Arabidopsis thaliana HEMB1 (Delta-aminolevulinic acid dehydratase 1, chloroplastic)

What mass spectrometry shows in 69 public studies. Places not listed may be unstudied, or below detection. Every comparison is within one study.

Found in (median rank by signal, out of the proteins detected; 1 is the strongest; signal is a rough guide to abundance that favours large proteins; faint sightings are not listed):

- seedling	#350 of 4000 (19 studies, middle half 290 to 460)
- leaf epidermis (Arabidopsis thaliana with Fusarium graminearum)	#350 of 3600 (1 study)
- leaf epidermis	#370 of 3700 (1 study)
- whole plant	#420 of 4600 (5 studies, 330 to 740)
- rosette	#320 of 2500 (5 studies, 280 to 680)
- shoot	#480 of 4400 (5 studies, 370 to 820)
- seedling (Arabidopsis thaliana with Actinacidiphila cocklensis)	#360 of 2400 (1 study)
- seedling (Arabidopsis thaliana with Actinacidiphila bryophytorum)	#380 of 2400 (1 study)
- leaf	#360 of 2100 (17 studies, middle half 320 to 510)
- cell suspension culture	#660 of 4800 (1 study)
- mature pollen	#1400 of 3700 (1 study)
- cultured cells	#1400 of 3500 (3 studies, 770 to 2300)
- root	#2300 of 5700 (6 studies, 1700 to 4100)
- dry seed	#1800 of 2800 (1 study)
- seed	#3700 of 7800 (1 study)

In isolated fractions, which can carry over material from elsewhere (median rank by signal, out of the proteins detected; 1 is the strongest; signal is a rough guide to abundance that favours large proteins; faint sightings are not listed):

- leaf, ammonium sulfate fraction	#110 of 1300 (1 study)
- cotyledon, soluble fraction	#140 of 1800 (1 study)
- leaf, soluble fraction	#280 of 2000 (2 studies, 200 to 350)
- leaf, chloroplasts	#290 of 1400 (1 study)
- hypocotyl, cytosol	#430 of 2900 (1 study)
- leaf, apoplastic fluid	#330 of 1300 (1 study)
- cell suspension culture, soluble fraction	#740 of 6000 (1 study)
- leaf apoplast, apoplastic fluid	#410 of 1800 (1 study)
- leaf, cell wall	#670 of 2300 (1 study)

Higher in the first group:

- seeds of Arabidopsis thaliana Col-0 | 72 h vs 48 h after imbibition | 6.8-fold (n=3)
- seeds of Arabidopsis thaliana accession Col-0 | imbibed (48 h) vs after-ripened seeds, monosomal fraction | 6.5-fold (n=3)
- seedlings of Arabidopsis thaliana Col-0 | clpc1 mutant vs wild type | 1.6-fold (n=3)
- whole seedlings of Arabidopsis thaliana Col-0 grown 3 days in the dark | 24 h white light vs 0 h (etiolated) | 3.2-fold (n=3)
- whole seedlings of Arabidopsis thaliana Col-0 grown 3 days in the dark | 48 h white light vs 0 h (etiolated) | 3.7-fold (n=3)
- whole seedlings of Arabidopsis thaliana Col-0 grown 3 days in the dark | 72 h white light vs 0 h (etiolated) | 4.4-fold (n=3)
- whole seedlings of Arabidopsis thaliana Col-0 grown 3 days in the dark | 96 h white light vs 0 h (etiolated) | 4.3-fold (n=3)

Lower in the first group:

- rosette leaves of Arabidopsis thaliana Col-0 plants | combined high light and chilling stress (72 h) vs control conditions, in Col-0 | 1.6-fold (n=3)
- rosette leaves of hydroponically grown Arabidopsis thaliana Col-0 plants | iron deficiency vs control | 1.6-fold (n=4)
- rosette leaves of hydroponically grown Arabidopsis thaliana Col-0 plants | simultaneous copper and iron deficiency vs control | 1.6-fold (n=4)
- leaves of Arabidopsis thaliana plants | hypk-3 mutant vs wild type | 1.8-fold (n=3)
- leaves of Arabidopsis thaliana | amiNAA10 knockdown vs wild type | 1.6-fold (n=3)
- rosette leaves of 7-week-old Arabidopsis thaliana Col-0 plants grown in short days | gnat7 knockout vs wild type | 1.6-fold (n=4)
- seeds of Arabidopsis thaliana accession Cvi-0 vs seeds of Arabidopsis thaliana accession Col-0 | Cvi-0 vs Col-0, imbibed seeds, monosomal fraction | 2.8-fold (n=3)
- seeds of Arabidopsis thaliana accession Cvi-0 vs seeds of Arabidopsis thaliana accession Col-0 | Cvi-0 vs Col-0, imbibed seeds, polysomal fraction | 4.4-fold (n=3)
- seedlings of Arabidopsis thaliana Col-0 | 150 mM NaCl for 2 days vs untreated, in Col-0 | 1.9-fold (n=3)
- 6-day-old Arabidopsis thaliana Col-0 seedlings | lincomycin vs untreated, in Col-0 | 2.6-fold (n=3)
- 6-day-old Arabidopsis thaliana gun1-102 mutant seedlings | lincomycin vs untreated, in gun1-102 mutant | 2-fold (n=3)
- Arabidopsis thaliana Col-0 plants | nitrogen starvation vs control with nitrogen | 2.3-fold (n=4)
- Arabidopsis thaliana plants | carbon starvation vs control with carbon, in atg5 knockout | 2-fold (n=4)
- Arabidopsis thaliana plants | nitrogen starvation vs control with nitrogen, in atg5 knockout | 4.8-fold (n=4)
- Arabidopsis thaliana plants | carbon starvation vs control with carbon, in atg7 knockout | 1.9-fold (n=4); this study has 3 more such comparisons